Serine/threonine-protein phosphatase (PPP4C) in Sus scrofa

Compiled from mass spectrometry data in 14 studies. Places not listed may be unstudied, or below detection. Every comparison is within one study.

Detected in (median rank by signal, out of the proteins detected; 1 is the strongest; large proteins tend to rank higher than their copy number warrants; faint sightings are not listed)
* artery | #160 of 2100 (1 study)
* pancreatic ductal organoids | #1700 of 8300 (1 study)
* ileum | #1200 of 3300 (1 study)
* lung | #1700 of 6100 (1 study)
* jejunum | #1400 of 3500 (1 study)
* sperm | #840 of 1300 (1 study)
* stomach fundus | #1200 of 2400 (1 study)
* longissimus dorsi muscle | #1900 of 5100 (1 study)
* duodenum | #1800 of 3500 (1 study)
* breast | #1400 of 2200 (1 study)
* liver | #2300 of 5600 (1 study)
* pancreas | #2700 of 6500 (2 studies, 2600 to 2800)
* cecum | #2100 of 3500 (1 study)
* lung | #2500 of 4600 (1 study)
* endometrium | #2800 of 5100 (1 study)
* distal colon | #2200 of 3200 (1 study)
* anterior pituitary cells | #3400 of 6400 (1 study)
* pituitary gland | #3700 of 6400 (1 study)

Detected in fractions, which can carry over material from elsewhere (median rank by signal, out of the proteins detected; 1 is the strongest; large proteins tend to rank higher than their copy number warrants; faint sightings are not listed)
* artery, decellularized extracellular matrix | #200 of 2400 (1 study)

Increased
* 360 days vs 60 days of age — backfat of Ningxiang barrow pigs — 1.4-fold (n=3)